## NCU07886 – SRP9 domain-containing protein, Neurospora crassa [Q7SB07]

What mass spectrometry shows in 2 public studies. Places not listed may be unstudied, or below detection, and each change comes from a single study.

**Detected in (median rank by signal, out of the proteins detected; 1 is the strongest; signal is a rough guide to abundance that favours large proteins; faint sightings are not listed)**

  cultured cells | #1900 of 3600 (1 study)
  mycelium | #2300 of 3600 (1 study)
  conidia | #2300 of 3600 (1 study)